Transthyretin-like protein 3 (ttr-3), Caenorhabditis elegans

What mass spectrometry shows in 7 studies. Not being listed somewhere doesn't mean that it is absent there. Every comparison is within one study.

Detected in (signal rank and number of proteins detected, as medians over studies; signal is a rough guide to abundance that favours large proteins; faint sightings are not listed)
  whole body: #2100 of 5700 (2 studies, 800 to 3300)
  dauer larva: #1800 of 3100 (1 study)
  young adult: #3200 of 5400 (1 study)

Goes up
  single whole adult Caenorhabditis elegans worms; adult day 10 vs adult day 5: 2.1× (n=10)
  whole adult C. elegans worms; day 15 vs day 1 of adulthood, wild type: 7× (n=4)
  whole adult Caenorhabditis elegans worms fed E. coli HT115; adult day 12 vs adult day 2, both control RNAi: 3.7× (n=5)

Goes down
  whole daf-2(e1370) mutant Caenorhabditis elegans larvae; L3 larvae (exiting dauer) vs dauer larvae: quantified only in dauer (n=3)